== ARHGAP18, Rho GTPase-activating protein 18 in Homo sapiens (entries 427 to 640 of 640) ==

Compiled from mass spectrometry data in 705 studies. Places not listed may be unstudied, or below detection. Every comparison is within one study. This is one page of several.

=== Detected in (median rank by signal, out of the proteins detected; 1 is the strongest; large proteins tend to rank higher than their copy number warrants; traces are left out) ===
• PANC-1 cells	#5000 of 7600 (2 studies, 4000 to 6000)
• GSC456 glioblastoma stem cells	#4800 of 7000 (1 study)
• OCI-Ly1 cells	#5200 of 7900 (1 study)
• HEK293 Flp-In cells	#5400 of 8400 (1 study)
• mammary xenograft tumor (Homo sapiens with Mus musculus)	#5300 of 8300 (1 study)
• T-REx-293 cells	#5600 of 8900 (1 study)
• U-87 MG cells	#5300 of 7900 (2 studies, 4700 to 5900)
• D283 Med cells	#6100 of 9600 (1 study)
• medulloblastoma	#5700 of 8200 (1 study)
• medulloblastoma tumor	#5800 of 8300 (1 study)
• NCI-H660 cells	#6200 of 9500 (1 study)

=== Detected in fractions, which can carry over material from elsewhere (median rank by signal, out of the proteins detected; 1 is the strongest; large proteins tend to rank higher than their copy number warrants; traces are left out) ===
• urine, extracellular vesicles	#210 of 1200 (2 studies, 180 to 240)
• fibroblasts, cytosol	#510 of 6100 (1 study)
• blood plasma, depleted of abundant proteins	#390 of 3500 (2 studies, 270 to 510)
• platelets, secretome	#300 of 1900 (1 study)
• platelets, extracellular vesicles	#200 of 810 (1 study)
• fibroblasts, cytosol (Homo sapiens with Murine respirovirus)	#590 of 5900 (1 study)
• blood plasma, extracellular vesicles	#360 of 1800 (2 studies, 190 to 520)
• bronchoalveolar lavage fluid, depleted of abundant proteins	#360 of 1700 (1 study)
• amniotic fluid, extracellular vesicles	#530 of 3400 (1 study)
• HCT116 cells, extracellular vesicles	#440 of 1800 (1 study)
• HCT116 cells, membranes	#650 of 3800 (1 study)
• fibroblasts, organelles (Homo sapiens with Murine respirovirus)	#1100 of 6700 (1 study)
• fibroblasts, organelles	#1100 of 6700 (1 study)
• MOLM-14 cells, extracellular vesicles	#710 of 2800 (1 study)
• HCT116 cells, culture medium	#680 of 2400 (1 study)
• KM12L4a cells, culture medium	#810 of 2700 (1 study)
• HCT116 cells, cytoplasm	#880 of 3000 (2 studies, 810 to 950)
• bronchial epithelial cells, mucus	#1100 of 4000 (1 study)
• Huh7 cells, cytoplasm	#1300 of 5700 (1 study)
• nasal epithelial cells, mucus	#1100 of 4000 (1 study)
• engineered vascular tissue, ECM-enriched extract (guanidine)	#2100 of 7800 (1 study)
• engineered vascular tissue, soluble extract	#2200 of 8100 (1 study)

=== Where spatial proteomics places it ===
• cytosol	NCI-H727 cells, HEK293 cells, SGBS adipocytes, SGBS preadipocytes, A549 cells
• cytosol, including cytoskeleton	NCI-H322 cells, U251 cells

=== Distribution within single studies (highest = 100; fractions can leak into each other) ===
• pleura cancer cell lines 100, thyroid cancer cells 84, large intestine cancer cell lines 50, pancreas cancer cell lines 48, down to endometrium cancer cell lines 17
• BT-549 cells 100, HCC1937 cells 64, HCC70 cells 52, HCC1569 cells 50, down to HCC1187 cells 28
• HCC38 cells 100, HCC1143 cells 70, CAL-51 cells 69, T47D cells 63, down to BT-20 cells 35
• MDA-MB-231 cells 100, BT-549 cells 78, HCC1937 cells 67, HCC1599 cells 46, down to MDA-MB-468 cells 33
• liver sinusoidal endothelial cells 100, hepatic stellate cells 46, Kupffer cells 32
• foreskin fibroblasts 100, induced pluripotent stem cells 24, embryoid bodies 20
• HT-29 cells 100, induced pluripotent stem cells 16, RKO cells 13
• foreskin fibroblasts 100, embryoid bodies 29, embryonic stem cells 26
• foreskin fibroblasts 100, embryoid bodies 74, embryonic stem cells 34
• UT-7 cells 100, SD-1 cells 85, MOLM-13 cells 77, SET-2 cells 49, down to KG-1 cells 6
• TALL-104 cells 100, CCRF-SB cells 82, Kasumi-10 cells 70, COG-LL-356h cells 69, down to Jurkat cells 12
• SU.86.86 cells 100, COR-L24 cells 76, KYSE-270 cells 3, TT cells 2
• HUVEC 100, iPSC-derived endothelial cells 19, induced pluripotent stem cells 4
• fractions of trophectoderm stem cells: extracellular vesicles 100, whole 43
• SK-N-AS cells 100, CAL-33 cells 72, HEK293T cells 29, Jurkat cells 2
• stromal vascular fraction 100, white adipose tissue 35, adipocytes 16
• RPE1 cells 100, HCT116 cells 96, U2OS cells 12, HEK293T cells 12
• SNU-387 cells 100, HepG2 cells 62, PH5CH hepatocytes 60, Hep3B cells 59, down to HuH-1 cells 4
• SK-MEL-2 cells 100, BLM cells 62, NCI-H2030 cells 62, K562 cells 51, down to MCF7 cells 13
• AsPC-1 cells 100, HPAC cells 63, SW1990 cells 53, Panc 10.05 cells 21, down to PANC-1 cells 1
• SNU-387 cells 100, PH5CM-LTb1 cells 83, PH5CH-LTm cells 68, HepG2 cells 62, down to HuH-1 cells 4
• ES-2 cells 100, SK-OV-3 cells 22, KURAMOCHI cells 16, IGROV1 cells 13
• K562 cells 100, MOLM-16 cells 47, NOMO-1 cells 34
• MDA-MB-231 cells 100, MCF10A cells 43, BT-549 cells 27
• fractions of HEK293T cells: SEC61b-positive ER membrane vesicles 100, whole 28, microsomes 17

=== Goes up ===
• human A549 lung carcinoma cells | PRDX6 knockdown vs control siRNA | 2× (n=3)
• primary B cells isolated from human peripheral blood and cultured | EBV infection (7 days) vs uninfected | 1.8× (n=3)
• primary B cells isolated from human peripheral blood and cultured | EBV infection (14 days) vs uninfected | 2.5× (n=3)
• primary B cells isolated from human peripheral blood and cultured | EBV infection (28 days) vs uninfected | 3× (n=3)
• human C3A hepatocellular carcinoma cells | 3D culture vs 2D culture | 1.6× (n=3)
• human Calu-3 cells | SARS-CoV-2 infection (24 h) vs mock | 1.7× (n=3)
• embryoid bodies differentiated from human HS980 embryonic stem cells vs human HS980 embryonic stem cells | embryoid body differentiation vs undifferentiated stem cells | 2.1× (n=3)
• human GSC456 glioblastoma stem cells | YRDC knockdown vs control knockdown, both in high threonine medium | 1.4× (n=4)
• CD34-positive hematopoietic stem cells from mobilized peripheral blood of healthy donors, expanded in vitro | 14 days on 2D polystyrene vs day 0 | 2.1× (n=4)
• CD34-positive hematopoietic stem cells from mobilized peripheral blood of healthy donors, expanded in vitro | 14 days on 3D PDMS scaffolds vs day 0 | 2.7× (n=4)
• immature hepatocytes (day 16 of differentiation) derived from human embryonic stem cells | HNF4A DNA-binding domain deletion vs wild type, at day 16 | quantified only in Day 16 DBD mutant (n=4)
• human HL-60 acute myeloid leukemia cells | venetoclax-azacitidine resistant subline vs parental | quantified only in resistant (n=4)
• human HL-60 clone 15 cells | sodium butyrate (0.5 mM, 5 days) vs undifferentiated | 1.8× (n=4)
• human HL-60 clone 15 cells | sodium butyrate plus IL-5 (5 days) vs undifferentiated | 2× (n=4)
• human iPSC-derived endothelial cells vs human induced pluripotent stem cells | iPSC-derived endothelial cells (day 21) vs undifferentiated iPSCs | 4.8× (n=3)
• human induced pluripotent stem cells differentiated into keratinocytes in culture | day 17 of differentiation vs day 0 | 1.9× (n=5)
• human NGN3-inducible iPSC-derived neurons (NGN3m line) differentiated in culture | day 1 vs day 0 of doxycycline-induced NGN3 differentiation | 1.9× (n=3)
• human Ff-I01 iPSCs differentiated into hepatocyte-like cells in 2D culture | day 9 of differentiation vs day 0 iPSCs | 1.7× (n=3)
• human Ff-I01 iPSCs differentiated into hepatocyte-like cells in 2D culture | day 11 of differentiation vs day 0 iPSCs | 1.9× (n=3)
• human Ff-I01 iPSCs differentiated into hepatocyte-like cells in 2D culture | day 13 of differentiation vs day 0 iPSCs | 2× (n=3)
• human Ff-I01 iPSCs differentiated into hepatocyte-like cells in 2D culture | day 17 of differentiation vs day 0 iPSCs | 2× (n=2)
• human Ff-I01 iPSCs differentiated into hepatocyte-like cells in 2D culture | day 21 of differentiation vs day 0 iPSCs | 2.6× (n=3)
• human jejunal enteroids derived from adult stem cells | apical-out suspension culture vs Matrigel culture, both in differentiation medium for 6 days | 2.4× (n=4)
• human JMSU1 bladder cancer cells | erdafitinib-resistant vs parental | 1.6× (n=3)
• human K029A melanoma cells | chronic BRAF-inhibitor resistant vs parental, both DMSO-treated | 2.5× (n=3)
• human K562 cells with SNORD91A gene inactivated | PMA vs untreated, in SNORD91A-inactivated cells | 1.6× (n=4)
• liver tissue from patients with hepatocellular carcinoma | hepatocellular carcinoma tumor vs adjacent non-tumor tissue | 2.2× (n=124)
• formalin-fixed paraffin-embedded liver tissue from patients with hepatocellular carcinoma | lymphocyte-rich hepatocellular carcinoma vs adjacent normal tissue | 2.9× (n=13)
• monocyte-derived myeloid cells from healthy human blood donors vs monocytes from healthy human blood donors | M1 macrophages vs monocytes | 4.2× (n=3)
• monocyte-derived myeloid cells from healthy human blood donors vs monocytes from healthy human blood donors | M2 macrophages vs monocytes | 5.4× (n=3)
• human MCF-7 breast cancer cells FACS-sorted from 3D spheroids | co-culture with neural progenitor cells vs spheroids alone | 1.4× (n=4)
• human MCF7 breast cancer cells | long-term estrogen-deprived (LTED) vs parental, both serum-starved and unstimulated | 1.6× (n=3)
• human MCF7 breast cancer cells | tamoxifen-resistant (TAMR) vs parental, both serum-starved and unstimulated | 1.8× (n=3)
• human MCF7 breast cancer cells | long-term estrogen-deprived (LTED) cells in their own estrogen-free medium vs parental cells in normal medium | 2.3× (n=3)
• human MCF7 breast cancer cells | tamoxifen-resistant (TAMR) cells with 4-hydroxytamoxifen vs parental cells in normal medium | 1.7× (n=3)
• human MCF7 breast cancer cells | long-term estrogen deprivation vs parental regular medium | 2× (n=3)
• human MDA-MB-231 breast cancer cells vs human MCF-10A breast epithelial cells | MDA-MB-231 triple-negative breast cancer cells vs non-tumorigenic MCF-10A cells | 2.4× (n=9)
• human MDA-MB-231 triple-negative breast cancer cells | radioresistant vs parental (radiosensitive) | 1.5× (n=3)
• human MO3.13 oligodendroglial cell line | PMA vs untreated | 3× (n=3)
• primary human monocyte-derived macrophages differentiated in vitro from blood CD14+ monocytes | M2c (M-CSF, then IL-10) vs M1 (GM-CSF, then LPS and IFN-γ) | 4.4× (n=4)
• human PANC-1 pancreatic cancer cells | RMC-7977 (168 h) vs DMSO | 1.9× (n=3)
• pancreatic cells differentiated in vitro from human embryonic stem cell line HUES8 | day 59 duct-like organoids vs day 13 pancreatic progenitors | 2.1× (n=3)
• human RD-ES Ewing sarcoma cells with doxycycline-inducible EWSR1-FLI1 shRNA | doxycycline-induced EWSR1-FLI1 knockdown vs untreated | 1.8× (n=3)
• human induced pluripotent stem cell-derived retinal pigment epithelium monolayers | 48 h after enzymatic dissociation vs undissociated monolayer | 1.4× (n=3)
• human SW620 colorectal adenocarcinoma cells vs human SW480 colorectal adenocarcinoma cells | SW620 vs SW480 cells | 2.6× (n=3)
• human wild-type THP-1 cells | PMA (24 h) vs untreated | 3.3× (n=4)
• PMA-differentiated human THP-1 macrophages vs human THP-1 cells | PMA-differentiated M0 macrophages vs undifferentiated THP-1 monocytes | 4.4× (n=3)
• human naive pluripotent stem cells differentiated in 2D culture toward trophectoderm | 2% DMSO vs N2B27 medium without DMSO | 1.7×
• human U1 promonocytic cells latently infected with HIV-1 | prostratin vs untreated | 2.7× (n=3)
• human U1 promonocytic cells latently infected with HIV-1 | DON plus prostratin vs untreated | 1.3× (n=3)
• human U937 promonocytic cells | prostratin vs untreated | 1.5× (n=3)
• human UM-Chor1 chordoma cells expressing Cas9 | TBXT-inhibiting DARPin D4 vs control DARPin E3_5, both with non-targeting sgRNA | 1.6× (n=3)
• human WPMY-1 prostate stromal cells | miR-141 overexpression vs scrambled control | 1.7× (n=3)

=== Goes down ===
• human 22Rv1 prostate cancer cells vs human RWPE-1 benign prostate epithelial cells | 22Rv1 prostate cancer cells vs benign RWPE-1 cells, both in MEM | 2.1× (n=3)
• human A549-ACE2 cells | tubercidin vs DMSO, SARS-CoV infected | 1.5× (n=4)
• human A549-ACE2 cells | tubercidin vs DMSO, SARS-CoV-2 infected | 1.6× (n=4)
• human ASC/TERT1 adipose-derived mesenchymal stem cells carrying a control shRNA vector | osteogenic induction for 14 days vs growth medium (day 0), control shRNA cells | 1.8× (n=3)
• colorectal cancer patient-derived organoid cells expanded in culture | interferon gamma (600 ng/ml, 48 h) vs DMSO vehicle control | 1.5× (n=3)
• CT5-3hTERT cancer-associated fibroblast spheroids | everolimus vs DMSO | 2.2× (n=3)
• CT5-3hTERT cancer-associated fibroblast spheroids | omipalisib vs DMSO | 1.8× (n=3)
• cultured human cells | covalent PIN1 inhibitor CL41 vs DMSO | 1.4× (n=2)
• cultured human cells | covalent PIN1 inhibitor CL71 vs DMSO | 1.4× (n=2)
• cultured human cells | STM METTL3 inhibitor vs DMSO | 1.4× (n=4)
• human neocortex-derived neuroepithelial stem cell cultures | 30 days of differentiation vs undifferentiated stem cells | 1.6× (n=3)
• human neocortex-derived neuroepithelial stem cell cultures | 60 days of differentiation vs undifferentiated stem cells | 2.7× (n=3)
• human neocortex-derived neuroepithelial stem cell cultures | 90 days of differentiation vs undifferentiated stem cells | 1.8× (n=3)
• human neocortex-derived neuroepithelial stem cell cultures | 120 days of differentiation vs undifferentiated stem cells | 4× (n=2)
• adipocytes differentiated in culture from stromal vascular fraction cells of human subcutaneous adipose tissue | rosiglitazone vs solvent control | 1.8× (n=7)
• microdissected parenchymal regions of pancreas from pancreatic ductal adenocarcinoma patients | neoplastic parenchyma vs histologically healthy acinar parenchyma | 1.9× (n=9)
• laser-microdissected epithelial cells from human fallopian tube lesions and high-grade serous carcinoma | STIL vs FOXJ1-negative epithelium | 3.4× (n=8)
• laser-microdissected epithelial cells from human fallopian tube lesions and high-grade serous carcinoma | invasive carcinoma vs FOXJ1-negative epithelium | 7.5× (n=6)
• human HCC827 lung adenocarcinoma cells | gefitinib-resistant HCC827/GR vs parental HCC827 | 2.4× (n=3)
• human HCT116 colorectal carcinoma cells | auranofin vs untreated control | 3.6× (n=3)
• human HepG2 cells | simvastatin (25 µM, 48 h) vs vehicle control | 2.1× (n=3, technical repeats)
• human HFF-1 foreskin fibroblasts | HCMV infection (48 h) vs mock, in wild-type cells | 1.6× (n=4)
• human HFF-1 foreskin fibroblasts | HCMV infection (72 h) vs mock, in wild-type cells | 1.6× (n=4)
• human HFF-1 foreskin fibroblasts | HCMV infection (48 h) vs mock, in ZAP knockout cells | 1.5× (n=4)
• human HFF-1 foreskin fibroblasts | HCMV infection (72 h) vs mock, in ZAP knockout cells | 1.9× (n=4)
• human HFF-1 foreskin fibroblast cells | monkeypox virus infection (24 h) vs mock infection (24 h) | quantified only in mock 24 h (n=5)
• human HFFF-TERT fibroblasts | MG132 (from 2 h after infection) vs no MG132, in vaccinia virus infection at 12 h | 1.4× (n=3)
• human HT-1080 fibrosarcoma cells | RSL3 vs vehicle (DMSO) | 1.3× (n=3)
• human HT29 colorectal cancer cells | PHD2 and GSTP1 double knockout vs control | 1.9× (n=3)
• H9 human embryonic stem cells differentiating into induced neurons by NGN2 induction | day 1 vs day 0 of neuronal differentiation | 1.5× (n=2)
• H9 human embryonic stem cells differentiating into induced neurons by NGN2 induction | day 2 vs day 0 of neuronal differentiation | 1.9× (n=2)
• H9 human embryonic stem cells differentiating into induced neurons by NGN2 induction | day 4 vs day 0 of neuronal differentiation | 2.1× (n=2)
• H9 human embryonic stem cells differentiating into induced neurons by NGN2 induction | day 6 vs day 0 of neuronal differentiation | 2.5× (n=2); this study has 3 more such comparisons
• human iPSC-derived cells carrying doxycycline-inducible NGN2, cultured feeder-free | day 7 of neuronal induction vs undifferentiated iPSCs | 1.7× (n=3)
• human induced pluripotent stem cells 201B7 vs human dermal fibroblasts HDF1388 in culture | iPSC 201B7 vs parental dermal fibroblasts | 12× (n=3)
• human iPSC-derived cardiomyocytes | day 60 vs day 5 of maturation, wild type | 14× (n=3)
• human induced pluripotent stem cells differentiated into keratinocytes in culture | passage 0 vs day 17 of differentiation | 2.2× (n=5)
• macrophages differentiated from human induced pluripotent stem cells | IFNγ plus LPS (48 h) vs untreated | 1.6× (n=3)
• macrophages differentiated from human induced pluripotent stem cells | IFNγ plus LPS vs IL-4 (48 h) | 1.6× (n=3)
• human KOLF2.1J iPSCs differentiated into neurons in culture | day 7 of neuronal differentiation vs undifferentiated iPSCs | 4× (n=5)
• human KOLF2.1J iPSCs differentiated into neurons in culture | day 10 of neuronal differentiation vs undifferentiated iPSCs | quantified only in day 0 (n=5)
• human KOLF2.1J iPSCs differentiated into neurons in culture | day 21 of neuronal differentiation vs undifferentiated iPSCs | quantified only in day 0 (n=5)
• immortalized human KM155C25 skeletal muscle satellite cells | differentiation day 1 (24 h) vs proliferating myoblasts (day -1) | 1.5× (n=3)
• immortalized human KM155C25 skeletal muscle satellite cells | differentiation day 2 (48 h) vs proliferating myoblasts (day -1) | 2× (n=3)
• immortalized human KM155C25 skeletal muscle satellite cells | differentiation day 3 (72 h) vs proliferating myoblasts (day -1) | 2.4× (n=3)
• immortalized human KM155C25 skeletal muscle satellite cells | differentiation day 4 (96 h) vs proliferating myoblasts (day -1) | 2.7× (n=3)
• human LNCaP cells grown in charcoal-stripped serum medium | 10 nM R1881 vs ethanol vehicle | 1.9× (n=3)
• lung tissue of non-small cell lung cancer patients | lung tumor vs normal tumor-adjacent tissue | 1.5× (n=25)
• human LX-2 hepatic stellate cell line lysates | TGF-β1 vs untreated | 2× (n=6)
• human MDA-MB-231 breast cancer cells | palbociclib (7 days) vs DMSO, in serum-containing medium | 1.4× (n=2)
• human MDA-MB-231 breast cancer cells | palbociclib (7 days) vs DMSO, serum-free medium for the last 24 h | 1.4× (n=3)
• serum-free culture medium of human MDA-MB-231 breast cancer cells | palbociclib (7 days) vs DMSO | 1.3× (n=3)
• extracellular vesicles secreted by human MOLM-14 acute myeloid leukemia cells | 100 nM crenolanib vs DMSO control | 1.5× (n=3)
• extracellular vesicles secreted by human MOLM-14 acute myeloid leukemia cells | 10 nM crenolanib plus 50 nM HPI-1 vs DMSO control | 1.3× (n=3)
• in vitro polarized macrophages derived from blood monocytes of healthy donors | M1 polarization (LPS + IFN-gamma) vs M2 polarization (IL-4 + IL-13) | 1.5× (n=3)
• formalin-fixed paraffin-embedded pancreas tissue from people | pancreatic ductal adenocarcinoma vs normal | 1.8× (n=9)
• human PaTu-8902 pancreatic cancer cells | 5 uM brequinar (24 h) vs DMSO | 1.6× (n=3)
• human PaTu-8902 pancreatic cancer cells | 500 nM brequinar (7 days) vs DMSO | 3.1× (n=3)
• human PaTu-8902 pancreatic cancer cells | 5 uM brequinar (7 days) vs DMSO | 2.9× (n=3)
• human PaTu-8988T pancreatic cancer cells | 5 uM brequinar (24 h) vs DMSO | 1.6× (n=3)
• human SH-SY5Y neuroblastoma cells | differentiation for 10 days vs undifferentiated, wild type | 4.3× (n=3)
• full-thickness skin biopsies from leg wounds of healthy older adults | 2 days after wounding vs 1 day after wounding | 1.5× (n=14)
• full-thickness skin biopsies from leg wounds of healthy older adults | 7 days after wounding vs 1 day after wounding | 1.4× (n=14)
• sonicate fluid from arthroplasty components removed at revision surgery from people | periprosthetic joint infection vs non-infectious arthroplasty failure | 1.8× (n=24)
• human SW620 colorectal cancer cells | oxaliplatin vs untreated, both with OGT knockdown | 1.9× (n=3)
• human U251 glioblastoma cells under continuous temozolomide treatment | temozolomide for 6 days vs untreated | 1.6× (n=5)
• human U251 glioblastoma cells under continuous temozolomide treatment | temozolomide for 10 days vs untreated | 1.7× (n=5)
• primary human umbilical vein endothelial cells (HUVEC) cultured in vitro | 1 mM glyoxal (48 h) vs untreated | 1.6× (n=4)

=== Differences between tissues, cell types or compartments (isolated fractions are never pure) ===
• Homo sapiens | primary adipocytes vs stromal vascular fraction | 6.3× lower (n=7)
• Homo sapiens | blood outgrowth endothelial cells vs umbilical vein endothelial cells, both untreated | 2.1× higher (n=3)
• archival FFPE triple-negative breast cancer tissue, laser-microdissected cellular neighborhoods | immune-enriched vs tumor-enriched cellular neighborhood | 6.6× higher (n=4)
• Homo sapiens CD4+ T cells | nucleus vs cytosol, resting cells | 4.3× lower (n=3)
• Homo sapiens CD4+ T cells | membrane/organelle fraction vs cytosol, resting cells | 3× lower (n=3)
• laser-microdissected epithelial cells from human fallopian tube lesions and high-grade serous carcinoma | FOXJ1-positive vs FOXJ1-negative epithelium | 3.6× higher (n=25)
• laser-capture microdissected formalin-fixed lung tissue from humans | fibroblastic foci vs IPF alveoli | 4.2× lower (n=12)
• Homo sapiens | fibroblasts vs iPSCs | 3.9× higher (n=3)
• Homo sapiens | foreskin fibroblasts vs H9 embryonic stem cells | 3.7× higher (n=3)
• Homo sapiens | foreskin fibroblasts vs HS980 embryonic stem cells | 2.8× higher (n=3)
• Homo sapiens foreskin fibroblasts | nuclear vs cytoplasmic fraction, mock-infected | 7.7× lower (n=3)
• Homo sapiens | HCT116 vs HCT15 cells, both with BSA vehicle | 9.2× higher (n=6)
• Homo sapiens | HLE cells vs PH5CH hepatocytes | 3.3× lower (n=3)
• Homo sapiens | HT-29 cells vs iPSCs | 6.5× higher (n=3)
• Homo sapiens | HUVECs vs iPSCs | 21× higher (n=3)
• extracellular vesicles from human MDA-MB-231 breast cancer cells | MoVes vs small EVs | 1.6× higher (n=3)
• Homo sapiens | islets vs exocrine tissue, non-pregnant | 1.7× lower (n=6)
• Homo sapiens | stroma vs tumor epithelium | 1.6× higher (n=15)
• human SW620 colorectal cancer cells | small extracellular vesicles vs cell lysate | 5.4× higher (n=3)
• human SW620 colorectal cancer cells | large extracellular vesicles vs cell lysate | 3.9× higher (n=3)
• Homo sapiens trophectoderm stem cells | extracellular vesicles vs whole cell lysate | 2.3× higher (n=6)
• Homo sapiens | whole adipose tissue vs stromal vascular fraction | 2.7× lower (n=7)

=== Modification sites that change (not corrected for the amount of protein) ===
• S263 phosphorylation (Q8N392): human BL-2 Burkitt lymphoma cells | 30 min anti-IgM stimulation vs unstimulated, both with DMSO solvent | 2.8× higher (n=2)
• S263 phosphorylation (Q8N392): human cardiac myocytes (HCM) in culture | 10% serum (10 min) vs untreated | 2.1× higher (n=4)
• S263 phosphorylation (Q8N392): human ML-1 cells | 10% serum (10 min) vs untreated | 11× higher (n=4)
• S610 phosphorylation (Q8N392): washed blood platelets from healthy adult volunteers | CRP-XL (10 µg/ml, 5 min) vs resting | 2.3× higher (n=5)
• S610 phosphorylation (Q8N392): human retinal pigment epithelial cells | okadaic acid vs untreated | 6.5× higher (n=3)
• S66 phosphorylation (Q8N392): differentiated human SGBS adipocytes at day 12 | 2 µM rosiglitazone vs solvent control | 1.9× higher (n=4)
• S69 phosphorylation (Q8N392): washed blood platelets from healthy adult volunteers | CRP-XL (10 µg/ml, 5 min) vs resting | 2.1× lower (n=5)
• S69 phosphorylation (Q8N392): differentiated human SGBS adipocytes at day 12 | 2 µM rosiglitazone vs solvent control | 1.9× higher (n=4)
• T158 phosphorylation (Q8N392): human HCT116 cells | Salmonella infection (30 min) vs uninfected | 1.6× lower (n=3)
• T158 phosphorylation (Q8N392): human ML-1 cells | 10% serum (10 min) vs untreated | 2.5× higher (n=4)
• T158 phosphorylation (Q8N392): human retinal pigment epithelial cells | okadaic acid vs untreated | 1.7× higher (n=3)